**Haloferax volcanii HVO_1869 (Uncharacterized protein)**

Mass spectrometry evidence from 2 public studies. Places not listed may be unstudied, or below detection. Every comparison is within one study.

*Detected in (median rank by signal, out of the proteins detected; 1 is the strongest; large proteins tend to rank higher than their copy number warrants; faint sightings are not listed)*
- cultured cells | #440 of 2200 (1 study)

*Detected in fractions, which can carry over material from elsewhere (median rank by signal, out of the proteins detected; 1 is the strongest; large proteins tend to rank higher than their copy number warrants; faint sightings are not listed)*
- cultured cells, membranes | #160 of 2200 (1 study)
- cultured cells, soluble fraction | #630 of 2200 (1 study)